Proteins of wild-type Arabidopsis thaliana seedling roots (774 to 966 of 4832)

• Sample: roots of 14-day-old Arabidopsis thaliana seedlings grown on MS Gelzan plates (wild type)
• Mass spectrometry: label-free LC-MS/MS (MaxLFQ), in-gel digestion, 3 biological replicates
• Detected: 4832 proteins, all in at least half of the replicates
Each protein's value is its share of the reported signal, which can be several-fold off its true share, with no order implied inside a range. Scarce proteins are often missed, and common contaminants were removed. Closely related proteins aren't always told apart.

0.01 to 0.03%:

| Gene | Description |
| --- | --- |
| 4CL2 | 4-coumarate--CoA ligase 2 |
| ABCF3 | ABC transporter F family member 3 |
| ACA8 | Calcium-transporting ATPase 8, plasma membrane-type |
| ACCT1 | Acetyl-CoA acetyltransferase 1 |
| ACT1 | ARABIDOPSIS ACTIN 1, actin 1 |
| ADF2 | Actin-depolymerizing factor 2 |
| AGO1 | Protein argonaute 1 |
| AIP1-2 | Actin-interacting protein 1-2 |
| APP1 | Aminopeptidase P1 |
| APXS | L-ascorbate peroxidase S, chloroplastic/mitochondrial |
| ARD3 | Acireductone dioxygenase 3 |
| ASE2 | Amidophosphoribosyltransferase 2, chloroplastic |
| At1g10590 | At1g10590/F20B24_1 |
| At1g16350 | Inosine-5'-monophosphate dehydrogenase 2 |
| At1g18070 | T10F20.8 protein |
| At1g21440 | At1g21440 |
| At1g22440 | Alcohol dehydrogenase-like 2 |
| At1g26850 | Probable methyltransferase PMT2 |
| At1g30630 | Coatomer subunit epsilon-1 |
| At1g60710 | Probable aldo-keto reductase 4 |
| At1g62020 | Coatomer subunit alpha-1 |
| At1g72550 | Phenylalanine--tRNA ligase beta subunit, cytoplasmic |
| At1g76810 | Translation initiation factor IF-2 like protein |
| At1g79010 | NADH dehydrogenase [ubiquinone] iron-sulfur protein 8-A, mitochondrial |
| At2g01410 | NHL domain-containing protein |
| At2g18110 | Elongation factor 1-delta 2 |
| At2g20360 | NADH dehydrogenase [ubiquinone] 1 alpha subcomplex subunit 9, mitochondrial |
| At2g28790 | Pathogenesis-related thaumatin superfamily protein |
| At2g34040 | Apoptosis inhibitory protein 5 (API5) |
| At2g47970 | NPL4-like protein 2 |
| At3g11780 | MD-2-related lipid recognition domain-containing protein / ML domain-containing protein |
| At3g12050 | Uncharacterized protein At3g12050 |
| At3g12800 | Peroxisomal 2,4-dienoyl-CoA reductase [(3E)-enoyl-CoA-producing] |
| At3g17020 | AT3g17020/K14A17_14 |
| At3g23300 | Probable methyltransferase PMT1 |
| At3g23600 | Dienelactone hydrolase domain-containing protein |
| At3g52990 | Pyruvate kinase |
| At3g54400 | Peptidase A1 domain-containing protein |
| At3g55800 | Sedoheptulose-1,7-bisphosphatase, chloroplastic |
| At3g60450 | Phosphoglycerate mutase family protein |
| At4g02290 | Endoglucanase 17 |
| At4g02480 | Uncharacterized protein At4g02480 |
| At4g22670 | FAM10 family protein At4g22670 |
| At4g30010 | AT4g30010/F6G3_40 |
| At4g31480 | Coatomer subunit beta-1 |
| At4g31570 | Nucleoporin |
| At5g13980 | Probable alpha-mannosidase At5g13980 |
| At5g19440 | NAD-dependent epimerase/dehydratase domain-containing protein |
| At5g49530 | SIN-like family protein |
| At5g55610 | Isopentenyl-diphosphate delta-isomerase |
| AtCCP1 | conserved in ciliated species and in the land plants 1 |
| ATJ3 | Chaperone protein dnaJ 3 |
| AtMtATP6 |  |
| ATR2 | NADPH--cytochrome P450 reductase 2 |
| BCA5 | Beta carbonic anhydrase 5, chloroplastic |
| BCCP1 | Biotin carboxyl carrier protein of acetyl-CoA carboxylase 1, chloroplastic |
| BIG | Auxin transport protein BIG |
| BIP1 | Heat shock 70 kDa protein BIP1 |
| CAD5 | Cinnamyl alcohol dehydrogenase 5 |
| CARA | Carbamoyl phosphate synthase small chain, chloroplastic |
| CBF5 | H/ACA ribonucleoprotein complex subunit 4 |
| CBR2 | NADH-cytochrome b5 reductase-like protein |
| CCT2 | T-complex protein 1 subunit beta |
| CDC5 | Cell division cycle 5-like protein |
| CHI1 | Chalcone--flavanone isomerase 1 |
| CKA4 | Casein kinase II subunit alpha-4, chloroplastic |
| CLO | 110 kDa U5 small nuclear ribonucleoprotein component CLO |
| COX2 | Cytochrome c oxidase subunit 2 |
| CYP20-3 | Peptidyl-prolyl cis-trans isomerase CYP20-3, chloroplastic |
| CYP83B1 | Cytochrome P450 83B1 |
| CYSC1 | Bifunctional L-3-cyanoalanine synthase/cysteine synthase C1, mitochondrial |
| CYTB5-E | Cytochrome b5 isoform E |
| DGR1 | Protein DUF642 L-GALACTONO-1,4-LACTONE-RESPONSIVE GENE 1 |
| DIR13 | Dirigent protein 13 |
| DIR6 | Dirigent protein 6 |
| DIT1 | Dicarboxylate transporter 1, chloroplastic |
| DIT2-1 | Dicarboxylate transporter 2.1, chloroplastic |
| DRP1A | Phragmoplastin DRP1A |
| ECA4 | Calcium-transporting ATPase 4, endoplasmic reticulum-type |
| ECR | Very-long-chain enoyl-CoA reductase |
| ECT2 | YTH domain-containing protein ECT2 |
| EIF2 | eukaryotic translation initiation factor 2 gamma subunit |
| EMB1144 | Chorismate synthase, chloroplastic |
| ERF1-2 | Eukaryotic peptide chain release factor subunit 1-2 |
| FATA | Oleoyl-acyl carrier protein thioesterase 1, chloroplastic |
| FBA2 | Fructose-bisphosphate aldolase 2, chloroplastic |
| FIB1 | rRNA 2'-O-methyltransferase fibrillarin 1 |
| FMT | Clustered mitochondria protein |
| FPS1 | Farnesyl pyrophosphate synthase 1, mitochondrial |
| FTSH5 | ATP-dependent zinc metalloprotease FTSH 5, chloroplastic |
| FYPP3 | Phytochrome-associated serine/threonine-protein phosphatase 3 |
| G6PD5 | Glucose-6-phosphate 1-dehydrogenase 5, cytoplasmic |
| G6PD6 | Glucose-6-phosphate 1-dehydrogenase 6, cytoplasmic |
| GAD2 | Glutamate decarboxylase 2 |
| GSA1 | Glutamate-1-semialdehyde 2,1-aminomutase 1, chloroplastic |
| GSH2 | Glutathione synthetase, chloroplastic |
| HAT | Zinc finger BED domain-containing protein DAYSLEEPER |
| HHT1 | Omega-hydroxypalmitate O-feruloyl transferase |
| HOL1 | Thiocyanate methyltransferase 1 |
| HRD3A | ERAD-associated E3 ubiquitin-protein ligase component HRD3A |
| HSK | Homoserine kinase |
| HSP70-17 | Heat shock 70 kDa protein 17 |
| IBI1 | Aspartate--tRNA ligase 2, cytoplasmic |
| ISS1 | Aromatic aminotransferase ISS1 |
| KCR1 | Very-long-chain 3-oxoacyl-CoA reductase 1 |
| LA1 | La protein 1 |
| LTA3 | Dihydrolipoyllysine-residue acetyltransferase component 1 of pyruvate dehydrogenase complex, mitochondrial |
| MAP2B | Methionine aminopeptidase 2B |
| MDAR3 | Monodehydroascorbate reductase 3 |
| MFP2 | Peroxisomal fatty acid beta-oxidation multifunctional protein MFP2 |
| MIRO1 | Mitochondrial Rho GTPase 1 |
| MVD1 | Diphosphomevalonate decarboxylase MVD1, peroxisomal |
| NADP-ME4 | NADP-dependent malic enzyme 4, chloroplastic |
| NIT2 | Nitrilase 2 |
| NodGS | nodulin/glutamine synthase-like protein |
| NOP5-1 | Probable nucleolar protein 5-1 |
| NQR | NADPH:quinone oxidoreductase |
| NRPB1 | DNA-directed RNA polymerase II subunit RPB1 |
| NSF | Vesicle-fusing ATPase |
| NUDT3 | Nudix hydrolase 3 |
| OASB | Cysteine synthase, chloroplastic/chromoplastic |
| OMTF3 | O-MTase family 3 protein |
| OSCA3.1 | Hyperosmolality-gated Ca2+ permeable channel 3.1 |
| OST1B | Dolichyl-diphosphooligosaccharide--protein glycosyltransferase subunit 1B |
| OST3B | Probable dolichyl-diphosphooligosaccharide--protein glycosyltransferase subunit 3B |
| PAA1 | Proteasome subunit alpha type-6-A |
| PAG1 | Proteasome subunit alpha type-3 |
| PAL2 | Phenylalanine ammonia-lyase 2 |
| PAT | Bifunctional aspartate aminotransferase and glutamate/aspartate-prephenate aminotransferase |
| PBG1 | Proteasome subunit beta type-4 |
| PDIL1-2 | Protein disulfide isomerase-like 1-2 |
| PDIL1-3 | Protein disulfide isomerase-like 1-3 |
| PDIL5-2 | Protein disulfide-isomerase 5-2 |
| PER39 | Peroxidase 39 |
| PER72 | Peroxidase 72 |
| PEX11E | Peroxisomal membrane protein 11E |
| PHB2 | Prohibitin-2, mitochondrial |
| PHT1-1 | Inorganic phosphate transporter 1-1 |
| PIP1-5 | Probable aquaporin PIP1-5 |
| PLDDELTA | Phospholipase D delta |
| PME17 | Probable pectinesterase/pectinesterase inhibitor 17 |
| PMM | Phosphomannomutase |
| PMRT15 | Protein arginine N-methyltransferase 1.5 |
| PP2AA3 | Serine/threonine-protein phosphatase 2A 65 kDa regulatory subunit A gamma isoform |
| PREP1 | Presequence protease 1, chloroplastic/mitochondrial |
| PRR2 | Pinoresinol reductase 2 |
| PSAT2 | Phosphoserine aminotransferase 2, chloroplastic |
| PSL5 | Probable glucan 1,3-alpha-glucosidase |
| PYRE-F | Uridine 5'-monophosphate synthase |
| QCR9 | Cytochrome b-c1 complex subunit 9, mitochondrial |
| RABC1 | Ras-related protein RABC1 |
| RABH1B | Ras-related protein RABH1b |
| RD19A | Cysteine protease RD19A |
| RH12 | DEAD-box ATP-dependent RNA helicase 12 |
| RHD3 | Protein ROOT HAIR DEFECTIVE 3 |
| RPL10AA | Large ribosomal subunit protein uL1z |
| RPL10AB | Large ribosomal subunit protein uL1y |
| RPL19B | Large ribosomal subunit protein eL19z |
| RPL28C | Large ribosomal subunit protein eL28y |
| RPL34C | Large ribosomal subunit protein eL34x |
| RPL36A | Large ribosomal subunit protein eL36z |
| RPN5A | 26S proteasome non-ATPase regulatory subunit 12 homolog A |
| RPN6 | 26S proteasome non-ATPase regulatory subunit 11 homolog |
| RPS12C | Small ribosomal subunit protein eS12y |
| RPS28C | Small ribosomal subunit protein eS28x |
| RPS30A | Small ribosomal subunit protein eS30z/eS30y/eS30x |
| RRA3 | Arabinosyltransferase RRA3 |
| RSZ22 | Serine/arginine-rich splicing factor RSZ22 |
| RTNLB3 | Reticulon-like protein B3 |
| SBT1.8 | Subtilisin-like protease SBT1.8 |
| SCPL40 | Serine carboxypeptidase-like 40 |
| SCPL49 | Serine carboxypeptidase-like 49 |
| SCYL2B | SCY1-like protein 2 B |
| SDH6 | Succinate dehydrogenase subunit 6, mitochondrial |
| SIF2 | stress induced factor 2 |
| SKD1 | Protein SUPPRESSOR OF K(+) TRANSPORT GROWTH DEFECT 1 |
| sks15 | SKU5 similar 15 |
| SOT16 | Cytosolic sulfotransferase 16 |
| THFS | Formate--tetrahydrofolate ligase |
| TIF3E1 | Eukaryotic translation initiation factor 3 subunit E |
| TIF3H1 | Eukaryotic translation initiation factor 3 subunit H |
| TIM | Triosephosphate isomerase, chloroplastic |
| TMN9 | Transmembrane 9 superfamily member 9 |
| TOC159 | Translocase of chloroplast 159, chloroplastic |
| TOC75-3 | Protein TOC75-3, chloroplastic |
| TS1 | Threonine synthase 1, chloroplastic |
| TSB1 | Tryptophan synthase beta chain 1, chloroplastic |
| UBP12 | Ubiquitin C-terminal hydrolase 12 |
| UCRY | Cytochrome b-c1 complex subunit 10, mitochondrial |
| UGT73B1 | UDP-glycosyltransferase 73B1 |
| XBCP3 | xylem bark cysteine peptidase 3 |
| XCT | Protein XAP5 CIRCADIAN TIMEKEEPER |
| XTH5 | Probable xyloglucan endotransglucosylase/hydrolase protein 5 |